Title: FA_desaturase domain-containing protein (SCD5), Gallus gallus

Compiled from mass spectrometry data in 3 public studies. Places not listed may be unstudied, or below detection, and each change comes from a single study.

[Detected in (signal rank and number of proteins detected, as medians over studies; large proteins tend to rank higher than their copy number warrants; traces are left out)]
chondrogenic micromass culture	#2600 of 5900 (1 study)
midbrain	#3500 of 5800 (1 study)
brain	#3800 of 6300 (1 study)